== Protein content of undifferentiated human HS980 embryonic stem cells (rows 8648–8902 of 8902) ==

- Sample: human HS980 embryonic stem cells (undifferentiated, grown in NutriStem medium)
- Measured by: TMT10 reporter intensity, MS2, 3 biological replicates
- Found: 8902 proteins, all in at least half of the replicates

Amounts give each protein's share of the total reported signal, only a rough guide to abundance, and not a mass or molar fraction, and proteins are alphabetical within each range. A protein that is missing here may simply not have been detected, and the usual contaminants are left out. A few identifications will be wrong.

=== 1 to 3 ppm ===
ABCA1 [O95477]; AOX1 [Q06278]; APBB1IP [Q7Z5R6]; ARHGAP45 [Q92619]; ATF6B [Q99941]; CAMK1G [Q96NX5]; CAMK4 [Q16566]; CBX4 [O00257]; CDC14A [Q9UNH5]; CDC25B [P30305]; CHRNA5 [P30532].
CNTROB [Q8N137]; COLGALT2 [Q8IYK4]; CPAMD8 [Q8IZJ3]; CRTC1 [Q6UUV9]; CTC1 [Q2NKJ3]; DALRD3 [Q5D0E6]; EIF2B4 [Q9UI10]; ENTPD7 [Q9NQZ7]; ETS1 [P14921]; FBRSL1 [Q9HCM7]; FBXO10 [Q9UK96].
FBXO45 [P0C2W1]; FDX2 [Q6P4F2]; FRS2 [Q8WU20]; FZR1 [Q9UM11]; GLB1L [Q6UWU2]; GRAMD1B [Q3KR37]; HACD1 [B0YJ81]; IGFBP6 [P24592]; ITPR1 [Q14643]; KDM7A [Q6ZMT4]; KLF3 [P57682].
KLHL26 [Q53HC5]; KNDC1 [Q76NI1]; LGR4 [Q9BXB1]; LIPE [Q05469]; M0R2C6 (serine--tRNA ligase); MAL2 [Q969L2]; MAU2 [Q9Y6X3]; MB [P02144]; MBTPS1 [Q14703]; MED12L [Q86YW9]; MMP1 [P03956].
MRGPRX1 [Q96LB2]; NAP1L5 [Q96NT1]; NEDD9 [Q14511]; NOG [Q13253]; NOL3 [O60936]; NUAK2 [Q9H093]; NUDT19 [A8MXV4]; NXPE3 [Q969Y0]; OSCP1 [Q8WVF1]; OTUB2 [Q96DC9]; PABPC5 [Q96DU9].
PACC1 [Q9H813]; PARP10 [Q53GL7]; PHETA1 [Q8N4B1]; PHLPP2 [Q6ZVD8]; PHYKPL [Q8IUZ5]; PIGN [K7ELE1]; PPP1R12B [O60237]; PRR14 [Q9BWN1]; RCSD1 [Q6JBY9]; RELL1 [Q8IUW5]; RIT1 [Q92963].
RNF115 [Q9Y4L5]; RNF135 [Q8IUD6]; SEC22A [Q96IW7]; SEMA6D [Q8NFY4]; SGO1 [Q5FBB7]; SH3GL2 [Q99962]; SHROOM1 [Q2M3G4]; SHROOM4 [Q9ULL8]; SLC1A4 [P43007]; SLC35F6 [Q8N357]; SLC37A4 [O43826].
SNX11 [Q9Y5W9]; SOCS2 [O14508]; SREBF1 [P36956]; STOML1 [Q9UBI4]; SVIP [Q8NHG7]; SYTL2 [Q9HCH5]; TBC1D31 [Q96DN5]; TGDS [O95455]; TIMM17A [Q99595]; TOMM40L [Q969M1]; TRAF3IP2 [O43734].
TTC8 [Q8TAM2]; ULK3 [Q6PHR2]; ZDBF2 [Q9HCK1]; ZNF302 [Q9NR11]; ZNF407 [Q9C0G0]; ZNF521 [Q96K83]; ZNF708 [P17019]; ZSCAN26 [Q16670].

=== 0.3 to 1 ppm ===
ABCD4 [O14678]; ABTB2 [Q8N961]; ADCK1 [Q86TW2]; ADCK5 [Q3MIX3]; ADSS1 [Q8N142]; ALPK3 [Q96L96]; AMER2 [Q8N7J2]; ANKS3 [Q6ZW76]; APBA1 [Q02410]; ARL4C [P56559]; ATXN7 [O15265]; BAK1 [Q16611].
BEX4 [Q9NWD9]; BNIP3L [O60238]; BORCS7 [Q96B45]; C2CD2L [O14523]; CA13 [Q8N1Q1]; CACNB1 [Q02641]; CASP1/CARD16 [P29466]; CCDC85B [Q15834]; CCDC9B [Q6ZUT6]; CCHCR1 [Q8TD31]; CENPN [Q96H22]; CFAP97 [Q9P2B7].
CLTCL1 [P53675]; CRISPLD2 [Q9H0B8]; CRLS1 [Q9UJA2]; CSNK1G2 [P78368]; CTNND2 [Q9UQB3]; CUL9 [Q8IWT3]; CYGB [Q8WWM9]; DEPDC1 [Q5TB30]; DFFB [O76075]; DHRS13 [Q6UX07]; DLG4 [P78352]; ENTPD5 [O75356].
EPC2 [Q52LR7]; ERN1 [O75460]; ETV3 [P41162]; FAM110B [Q8TC76]; FAM174A [Q8TBP5]; FAM20C/FAM20A [Q8IXL6]; FBH1 [Q8NFZ0]; FILIP1 [Q7Z7B0]; FOSB [P53539]; FRZB [Q92765]; FZD3 [Q9NPG1]; GANC [Q8TET4].
GAS1 [P54826]; GLCE [O94923]; GLI2 [P10070]; GRK3 [P35626]; GSTA4 [O15217]; GTF2A1 [P52655]; HECA [Q9UBI9]; HELQ [Q8TDG4]; HIF1A [Q16665]; ICAM1 [P05362]; IFT43 [Q96FT9]; IL1RAP [Q9NPH3].
INO80D [Q53TQ3]; IRS4 [O14654]; JRKL [Q9Y4A0]; KIF26B [Q2KJY2]; KMT5B [Q4FZB7]; MACROD1 [Q9BQ69]; MAGI2 [Q86UL8]; MANEAL [Q5VSG8]; MAP3K1 [Q13233]; MOCOS [Q96EN8]; MPLKIP [Q8TAP9]; MVB12B [Q9H7P6].
NCAM2 [O15394]; NFKBIE [O00221]; NOL4L [Q96MY1]; NRIP1 [P48552]; NRSN2 [Q9GZP1]; OSMR [Q99650]; PBLD [P30039]; PCDHGB7/PCDHGB2 [Q9Y5F8]; PCP4L1 [A6NKN8]; PDE7A [Q13946]; PDGFRA [P16234]; PIAS3 [Q9Y6X2].
PLEKHA4 [Q9H4M7]; PLEKHG4 [Q58EX7]; PLPPR3 [Q6T4P5]; PPP1R1A [Q13522]; PREX1 [Q8TCU6]; PSMB9 [P28065]; PTPN21 [Q16825]; RCAN3 [Q9UKA8]; RGMB [Q6NW40]; RNASE4 [P34096]; S100A3 [P33764]; SBNO2 [Q9Y2G9].
SDK2 [Q58EX2]; SEC14L2 [O76054]; SETD5 [Q9C0A6]; SIX5 [Q8N196]; SLC25A17 [O43808]; SLC35B3 [Q9H1N7]; SLC39A13 [Q96H72]; SLC8A2 [Q9UPR5]; SPOCK1 [Q08629]; SSX2IP [Q9Y2D8]; STK32C [Q86UX6]; TAF13 [Q15543].
TBC1D9 [Q6ZT07]; TECPR1 [Q7Z6L1]; TK2 [O00142]; TMCO6 [Q96DC7]; TMEM120B [A0PK00]; TMEM132B [Q14DG7]; TMEM134 [Q9H6X4]; TMEM184B [Q9Y519]; TNFRSF19 [Q9NS68]; TNKS2 [Q9H2K2]; TTC9 [Q92623]; USP37 [Q86T82].
VAV1 [P15498]; WTIP [A6NIX2]; YIPF4 [Q9BSR8]; ZBED6 [P86452]; ZBTB8OS [Q8IWT0]; ZHX1 [Q9UKY1]; ZMIZ2 [Q8NF64]; ZMYND19 [Q96E35]; ZNF33A [Q06730]; ZNF496 [Q96IT1]; ZNF692 [Q9BU19].

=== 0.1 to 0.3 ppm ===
ADGRV1 [Q8WXG9]; ATP6V1B1 [P15313]; CLCN6 [P51797]; DUSP9 [Q99956]; E4F1 [Q66K89]; ELK1 [P19419]; FKBP11 [Q9NYL4]; GREB1 [Q4ZG55]; MAP3K11 [Q16584]; MINDY1 [Q8N5J2]; MLLT3 [P42568]; MRPL55 [Q7Z7F7]; MYH7/MYH3 [P12883]; PELI1 [Q96FA3]; PER1 [O15534]; PRRX1 [P54821]; RTL10 [Q7L3V2]; SLC36A1 [Q7Z2H8]; SRGAP3 [O43295]; SSC5D [A1L4H1]; SWI5 [Q1ZZU3]; TOB2 [Q14106]; WWOX [Q9NZC7].

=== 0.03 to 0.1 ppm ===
DDX11L8 [A8MPP1]; LTBP4 [Q8N2S1]; MDM4 [O15151]; PPP1R14C [Q8TAE6]; SHF [H0YLD8].